== Terminal uridylyltransferase 7 (Tut7) in Mus musculus ==

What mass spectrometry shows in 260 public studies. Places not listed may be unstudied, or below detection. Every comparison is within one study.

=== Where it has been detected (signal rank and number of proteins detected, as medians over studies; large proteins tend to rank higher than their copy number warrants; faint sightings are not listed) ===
• cancer-associated fibroblasts	no. 330 of 5500 (1 study)
• head	no. 930 of 5800 (1 study)
• embryo	no. 970 of 5700 (1 study)
• femur	no. 1100 of 6200 (1 study)
• forearm bone	no. 1100 of 6400 (1 study)
• pelvis	no. 1200 of 6100 (1 study)
• naive CD4+ T cells	no. 1100 of 4200 (2 studies, 860 to 1300)
• calvaria	no. 1200 of 4600 (1 study)
• reticulocytes	no. 810 of 2000 (1 study)
• preMegE bone marrow progenitors	no. 1300 of 4200 (1 study)
• colon epithelial cells	no. 1800 of 7300 (2 studies, 1600 to 1900)
• colon epithelium (Mus musculus with Citrobacter rodentium)	no. 1600 of 6300 (1 study)
• preCFU-E bone marrow progenitors	no. 1400 of 4400 (1 study)
• activated CD4+ T cells	no. 1400 of 4600 (2 studies, 1200 to 1600)
• bone marrow	no. 1700 of 6200 (3 studies, 1300 to 3400)
• blood myeloid cells	no. 1700 of 6000 (1 study)
• muscle stem cells	no. 1800 of 6900 (1 study)
• Th17 cells	no. 1800 of 6000 (1 study)
• ML-1 cells	no. 2000 of 7000 (1 study)
• glomeruli	no. 2300 of 9700 (1 study)
• peritoneal exudate cells	no. 1600 of 4700 (1 study)
• spinal cord macrophages	no. 2200 of 8400 (1 study)
• Hoxb8-derived macrophages	no. 1600 of 4300 (1 study)
• naive CD8+ T cells	no. 1800 of 4700 (2 studies, 860 to 2700)
• Th2 cells	no. 2200 of 7200 (2 studies, 1800 to 2600)
• alveolar macrophages	no. 1700 of 4000 (1 study)
• paw skin	no. 2200 of 6900 (2 studies, 1500 to 2900)
• tenocytes	no. 2100 of 6200 (1 study)
• T cells	no. 2200 of 6800 (2 studies)
• jejunum	no. 2400 of 7600 (2 studies, 820 to 4000)
• hepatocytes	no. 2400 of 7600 (3 studies, 2100 to 3500)
• thoracic aorta	no. 2500 of 7900 (1 study)
• cortical neurons	no. 2100 of 5500 (5 studies, 920 to 2900)
• bone marrow inflammatory monocytes	no. 2300 of 6700 (1 study)
• mast cells	no. 2400 of 6600 (1 study)
• γδT17 cells	no. 2300 of 6100 (1 study)
• fibroblasts	no. 2600 of 7900 (1 study)
• intestinal organoids	no. 2200 of 5300 (2 studies, 1800 to 2500)
• cerebral cortex	no. 2600 of 7500 (2 studies, 980 to 4200)
• lung neutrophils	no. 1900 of 4000 (2 studies, 1400 to 2400)
• CD4+ T cells	no. 2600 of 7100 (6 studies, 1300 to 3500)
• striatum	no. 2900 of 8800 (1 study)
• induced regulatory T cells	no. 1900 of 3800 (1 study)
• cortical neurons (Mus musculus with West Nile virus)	no. 2200 of 4800 (1 study)
• activated B cells	no. 2800 of 7800 (2 studies, 1700 to 3900)
• B cells	no. 2600 of 6800 (2 studies, 2000 to 3200)
• bone marrow neutrophils	no. 2000 of 4000 (3 studies, 1200 to 2800)
• lineage-negative bone marrow cells	no. 2100 of 4000 (1 study)
• spinal cord neural stem cells	no. 2400 of 5400 (1 study)
• pancreas	no. 2900 of 7400 (2 studies, 2400 to 3400)
• IMG microglial cells	no. 3100 of 8100 (1 study)
• kidney glomerulus	no. 3200 of 8800 (1 study)
• bone marrow monocytes	no. 2200 of 4100 (1 study)
• podocytes	no. 3000 of 7400 (1 study)
• liver sinusoidal endothelial cells	no. 2800 of 6500 (1 study)
• subcutaneous white adipose tissue	no. 2900 of 6900 (2 studies, 1800 to 4000)
• B16-F10 cells	no. 3000 of 7400 (1 study)
• embryo head	no. 3000 of 7400 (1 study)
• spleen B cells	no. 2700 of 5900 (2 studies, 2500 to 2900)
• cortical GFP-negative cells	no. 2400 of 4700 (1 study)
• liver endothelial cells	no. 2300 of 4100 (1 study)
• lung fibroblasts	no. 3100 of 7100 (1 study)
• sciatic nerve	no. 3100 of 7000 (3 studies, 980 to 4000)
• liver	no. 2800 of 5700 (46 studies, middle half 2100 to 3400)
• lymph node T cells	no. 3100 of 7000 (1 study)
• preosteoclasts	no. 2800 of 5600 (1 study)
• dentate gyrus	no. 2600 of 4700 (1 study)
• mIMCD-3 cells	no. 2600 of 4700 (1 study)
• NIH-3T3 cells	no. 3000 of 6200 (2 studies, 2400 to 3600)
• peritoneal macrophages	no. 3200 of 6800 (1 study)
• AML cells	no. 2900 of 5600 (1 study)
• embryonic cerebral cortex	no. 3000 of 6200 (2 studies, 2800 to 3200)
• embryonic fibroblasts	no. 3200 of 6900 (12 studies, middle half 2400 to 3900)
• hippocampal neurons	no. 3400 of 8000 (1 study)
• gastruloids	no. 2700 of 5000 (1 study)
• blood progenitor cells	no. 3500 of 8300 (1 study)
• brain	no. 3400 of 7700 (8 studies, middle half 3100 to 4300)
• skin	no. 2800 of 5100 (2 studies, 680 to 4900)
• spleen	no. 3400 of 7500 (9 studies, middle half 2600 to 3600)
• Hoxb8-derived neutrophils	no. 2500 of 3900 (1 study)
• heart	no. 2900 of 5400 (4 studies, 950 to 3300)
• neocortex	no. 2800 of 5100 (1 study)
• embryonic stem cells	no. 3400 of 7200 (5 studies, 2400 to 5000)
• retina	no. 3400 of 7300 (3 studies, 2400 to 3500)
• intestine	no. 3500 of 7600 (3 studies, 3100 to 5200)
• cytotoxic T cells	no. 3300 of 6700 (4 studies, 2800 to 3600)
• bEnd.3 cells	no. 3000 of 5600 (1 study)
• pericytes	no. 2900 of 5000 (1 study)
• pancreatic islets	no. 3800 of 8500 (2 studies, 3300 to 4400)
• C2C12 cells	no. 3600 of 7200 (1 study)
• Paneth cells (Mus musculus with Salmonella enterica)	no. 2800 of 4600 (1 study)
• CD8+ T cells	no. 3400 of 6800 (8 studies, middle half 3000 to 4100)
• RAW264.7 cells	no. 3100 of 5500 (2 studies, 2500 to 3700)
• peritoneal mast cells	no. 2900 of 4700 (1 study)
• cardiac outflow tract	no. 3300 of 6200 (1 study)
• lung	no. 3500 of 6600 (9 studies, middle half 2100 to 3900)
• kidney	no. 3900 of 8200 (3 studies, 3700 to 5600)
• Paneth cells	no. 2900 of 4600 (1 study)
• forebrain	no. 3800 of 7600 (1 study)
• ileum	no. 3400 of 6100 (1 study)
• bone marrow-derived macrophages	no. 3500 of 6300 (5 studies, 1100 to 4300)
• glomerulus	no. 3700 of 7200 (2 studies, 3500 to 4000)
• thymus	no. 3900 of 7800 (3 studies, 2200 to 4500)
• LLC cells	no. 3300 of 5500 (1 study)
• small intestine epithelium	no. 3100 of 4900 (1 study)
• LM3 cells	no. 3400 of 5800 (1 study)
• MutuDC cells	no. 3600 of 6400 (1 study)
• distal colon	no. 3500 of 6000 (1 study)
• Ba/F3 cells	no. 3400 of 5300 (2 studies, 2900 to 3800)
• lung adenocarcinoma cells	no. 3400 of 5500 (1 study)
• proximal colon	no. 3600 of 5900 (1 study)
• diaphragm	no. 3600 of 6100 (1 study)
• small intestine	no. 3700 of 6000 (2 studies, 3400 to 3900)
• natural killer cells	no. 3200 of 4600 (1 study)
• skin fibroblasts	no. 3500 of 5400 (1 study)
• somites	no. 4100 of 7500 (1 study)
• gonadal white adipocytes	no. 4200 of 7600 (1 study)
• iKras PDAC cells	no. 3500 of 5100 (1 study)
• spinal cord stem cell cultures	no. 4300 of 7700 (1 study)
• anterior presomitic mesoderm	no. 4300 of 7500 (1 study)
• subcutaneous adipose tissue	no. 4600 of 8700 (1 study)
• colon	no. 4700 of 8800 (3 studies, 4400 to 6100)
• testis	no. 4400 of 7900 (2 studies, 3200 to 5700)
• astrocytes	no. 4100 of 6400 (2 studies, 3400 to 4800)
• microglia	no. 4100 of 6200 (7 studies, 510 to 4600)
• visceral adipose tissue	no. 4800 of 8700 (1 study)
• intestinal epithelial cells	no. 4500 of 7300 (1 study)
• hippocampus	no. 4500 of 7100 (4 studies, 2600 to 5500)
• CGR8 cells	no. 4100 of 6000 (1 study)
• hepatoma cells	no. 4900 of 8600 (1 study)
• posterior presomitic mesoderm	no. 4600 of 7400 (1 study)
• stomach	no. 4700 of 7700 (3 studies, 4300 to 5800)
• cultured microglia	no. 4500 of 7000 (1 study)
• Hepa 1-6 cells	no. 4800 of 7800 (1 study)
• primary neurons	no. 5300 of 9200 (1 study)
• neural progenitor cells	no. 4400 of 6300 (1 study)
• pancreatic cancer cells	no. 4700 of 7100 (1 study)
• brown adipose tissue	no. 5000 of 7900 (1 study)
• round spermatids	no. 4700 of 7000 (1 study)
• large intestine	no. 5000 of 7300 (1 study)
• BV-2 cells	no. 5300 of 8100 (1 study)
• brain endothelial cells	no. 5000 of 7200 (1 study)

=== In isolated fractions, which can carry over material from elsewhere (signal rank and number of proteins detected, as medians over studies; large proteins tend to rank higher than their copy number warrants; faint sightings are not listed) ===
• iKras PDAC cells, RNA-bound proteins (OOPS interface)	no. 690 of 2600 (1 study)

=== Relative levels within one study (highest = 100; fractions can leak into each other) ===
• liver 100, kidney 66, brain 53
• paw skin 100, dorsal spinal cord 64, dorsal root ganglion 32, sciatic nerve 24
• fractions of neural stem cells: cytosol 100, whole 59, nucleus 27

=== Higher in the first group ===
• rapamycin vs no rapamycin, both with anti-IgM + anti-CD40 + IL-4 [primary B cells from mouse lymph nodes, activated in culture]: 1.6x (n=3)
• MYCi361 vs untreated, both activated [primary B cells from mouse lymph nodes]: 1.5x (n=3)
• day 4 neutrophils vs day 0 progenitors, control cells [neutrophils differentiated from mouse Hoxb8 cells for 4 days vs mouse Hoxb8 cell-derived progenitors, before differentiation]: 3.1x (n=3)
• Pam3CSK4 (100 ng/mL, 6 h) vs untreated [immortalized bone-marrow-derived macrophages from mice]: 4.3x (n=3)
• sepsis-associated acute kidney injury vs sepsis without kidney injury, both 24 h after LPS [kidney of adult male C57BL/6 mice]: 2.5x (n=6)
• ethanol vs untreated, in Bbs4 knockout cells [mouse kidney medullary (KM) cells]: quantified only in Bbs4 KO EtOH (n=3)
• hepatocyte-specific HyD-LIR-Venus expression (Alb-Cre) vs HyD-LIR flox/flox control without Cre [livers of 5-week-old HyD-LIR flox/flox mice]: 1.7x
• hepatocyte-specific Atg7 knockout vs control [cytoplasmic fraction of livers from 3-month-old C57BL/6 mice]: 1.5x
• hepatocyte Atg7 knockout with p62 S351A vs control [cytoplasmic fraction of livers from 3-month-old C57BL/6 mice]: 1.6x
• Neisseria OMVs (50 µg/mL, 24 h) vs PBS [mouse macrophages in culture]: 1.8x (n=3)
• LPS (100 ng/ml, 24 h) vs untrained [macrophages differentiated in culture from mouse Hoxb8 progenitors with M-CSF]: 1.5x (n=4)
• LPS vs untreated, in ROSA control knockout cells [RAW264.7-Dox-Cas9 mouse macrophage cells with Cas9 induced by doxycycline]: 1.6x (n=3)
• Maea conditional knockout (Vav1-Cre) vs wild type [sorted blood reticulocytes of mice]: 1.3x (n=2)
• round spermatids vs late diplotene spermatocytes [sorted male germ cells from mouse testis]: 2.2x (n=3)

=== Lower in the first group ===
• smooth muscle Srf knockout vs Cre-negative control [whole aorta of Srf-floxed mice treated with tamoxifen]: 2.3x (n=6)
• activated vs naive [primary B cells from mouse lymph nodes]: 1.9x (n=3)
• anti-CD40 + IL-4 (40 h) vs naive [B cells purified from lymph nodes of adult C57BL/6 mice]: 1.9x (n=3)
• anti-IgM (40 h) vs naive [B cells purified from lymph nodes of adult C57BL/6 mice]: 1.9x (n=3)
• anti-IgM + anti-CD40 (40 h) vs naive [B cells purified from lymph nodes of adult C57BL/6 mice]: 2.3x (n=3)
• anti-IgM + anti-CD40 + IL-4 (40 h) vs naive [B cells purified from lymph nodes of adult C57BL/6 mice]: 3.1x (n=3)
• anti-IgM + IL-4 (40 h) vs naive [B cells purified from lymph nodes of adult C57BL/6 mice]: 2.4x (n=3)
• 4 weeks vs 1 week of age [brain of C57BL/6J mice]: 2.2x (n=9)
• CD3/CD28 stimulation for 48 h vs not stimulated, Foxk1 knockout [CD8+ T cells from wild-type mice]: 1.6x (n=4)
• wild-type C. rodentium-attached cells (6 dpi) vs uninfected [EpCAM+ colonic epithelial cells sorted from distal colon of C57BL/6 mice]: 1.3x (n=3)
• 4 weeks vs 1 week of age [kidney of C57BL/6J mice]: 1.7x (n=10)
• Tut4/7 knockout vs wild type, both DMSO-treated [Meis1/Hoxa9-transformed mouse leukemic cells]: 9x (n=4)

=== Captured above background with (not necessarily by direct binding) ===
• poly-dG pull-down vs poly-dA pull-down [biotin-poly-dG (15-mer) pull-downs from brain lysate of 16-week-old C57BL/6J mice vs biotin-poly-dA (15-mer) pull-downs from brain lysate of 16-week-old C57BL/6J mice]: 10x (n=2)
• Advillin-Cre TurboID vs Cre-negative control, both given biotin water [streptavidin pull-downs from L3-L5 dorsal root ganglia of adult mice fed biotin water]: quantified only in TurboID neurons (n=8)
• BirA*-Roquin-1 pull-down vs BirA* alone [streptavidin pull-downs of BirA*-fusion proximity labeling in mouse embryonic fibroblasts (MEFs)]: 64x (n=4)
• HRP-coated E. coli phagosome labeling vs unlabeled E. coli control [phagosome lumen proximity-labeling pull-downs from immortalized mouse bone marrow-derived macrophages]: quantified only in HRP E. coli (n=3)
• Biotin-pd7SK pull-down vs scrambled Biotin-scr control [streptavidin pull-downs with biotinylated RNA oligonucleotides from lysate of mouse NSC-34 cells]: 7.2x (n=3)
• Anxa1-Cre APEX2 pull-down vs Cre-negative control, Lrrk2 G2019S vehicle [streptavidin pull-downs of APEX2-biotinylated proteins from the substantia nigra pars compacta of adult mice with Anxa1-Cre-targeted dopamine neurons]: quantified only in G2019S vehicle (n=3)

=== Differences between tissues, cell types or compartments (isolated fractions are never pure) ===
• dorsal spinal cord vs dorsal root ganglia [Mus musculus]: 2x higher (n=6)
• kidney vs liver, ZT4 [Mus musculus nuclear extract]: 3.4x lower (n=3)
• kidney vs liver, ZT7 [Mus musculus nuclear extract]: 3.7x lower (n=3)
• liver vs brain [Mus musculus]: 1.9x higher (n=2)
• lung vs liver, ZT7 [Mus musculus nuclear extract]: 2.3x lower (n=3)
• nucleus vs cytosol [mouse neural stem cells]: 3.8x lower (n=4)

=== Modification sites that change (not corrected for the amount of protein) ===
• S1258 phosphorylation (Q5BLK4): long-acting glucagon analogue vs vehicle, chow diet [liver of mice]: 3.9x higher (n=4)
• S1258 phosphorylation (Q5BLK4): long-acting glucagon analogue vs vehicle, wild type on high-fat diet [liver of mice]: 4.7x higher (n=4)
• S132 phosphorylation (Q5BLK4): insulin stimulation vs no insulin, both untreated [3T3-L1 adipocytes differentiated in culture from fibroblasts]: 4.2x higher (n=4)
• S1468 phosphorylation (Q5BLK4): pilocarpine-induced status epilepticus vs mock treatment, both 4 h after, diazepam given to both [hippocampus of adult male C57BL/6N mice]: 1.5x lower (n=4)
• S172 phosphorylation (Q5BLK4): dexamethasone vs untreated, both unstimulated [mouse 3T3-L1 adipocytes differentiated in culture]: 2.7x lower (n=4)
• S705 phosphorylation (Q5BLK4): insulin (100 nM, 10 min) vs no insulin, in dexamethasone-treated cells [mouse 3T3-L1 adipocytes differentiated in culture]: 2.2x higher (n=4)
• S705 phosphorylation (Q5BLK4): chronic insulin vs untreated, both insulin-stimulated [mouse 3T3-L1 adipocytes differentiated in culture]: 2.5x lower (n=4)
• S705 phosphorylation (Q5BLK4): dexamethasone vs untreated, both insulin-stimulated [mouse 3T3-L1 adipocytes differentiated in culture]: 1.9x lower (n=4)
• S705 phosphorylation (Q5BLK4): TNF vs untreated, both insulin-stimulated [mouse 3T3-L1 adipocytes differentiated in culture]: 1.7x higher (n=4); this study has 2 more such comparisons
• S705 phosphorylation (Q5BLK4): JAK2 V617F vs wild-type JAK2, both untreated [mouse Ba/F3 pro-B cells expressing JAK2]: 1.6x lower (n=4)
• S705 phosphorylation (Q5BLK4): pilocarpine-induced status epilepticus vs mock treatment, both 4 h after, diazepam given to both [hippocampus of adult male C57BL/6N mice]: 1.3x lower (n=4)
• S830 phosphorylation (Q5BLK4): insulin stimulation vs no insulin, both untreated [3T3-L1 adipocytes differentiated in culture from fibroblasts]: quantified only in control insulin (n=4)
• S884 phosphorylation (Q5BLK4): EPO vs untreated, wild-type JAK2 [mouse Ba/F3 pro-B cells expressing JAK2]: 1.8x lower (n=4)
• S884 phosphorylation (Q5BLK4): ruxolitinib and EPO vs EPO alone, wild-type JAK2 [mouse Ba/F3 pro-B cells expressing JAK2]: 1.7x higher (n=4)
• S891 phosphorylation (Q5BLK4): EPO vs untreated, wild-type JAK2 [mouse Ba/F3 pro-B cells expressing JAK2]: 1.7x lower (n=4)
• S891 phosphorylation (Q5BLK4): ruxolitinib and EPO vs EPO alone, wild-type JAK2 [mouse Ba/F3 pro-B cells expressing JAK2]: 1.6x higher (n=4)
• T1431 phosphorylation (Q5BLK4): HBSS starvation (1 h) vs fed DMEM, in ULK1-re-expressing cells [ULK1/ULK2 double knockout mouse embryonic fibroblasts]: 1.6x lower (n=5)
• T64 phosphorylation (Q5BLK4): ruxolitinib and EPO vs EPO alone, wild-type JAK2 [mouse Ba/F3 pro-B cells expressing JAK2]: 1.8x lower (n=4)
• Y140 phosphotyrosine (Q5BLK4): Fgfr2 lacking exon 18 vs full-length Fgfr2 [mouse NMuMG mammary epithelial cells stably expressing the indicated construct]: quantified only in Fgfr2-dE18 (n=3)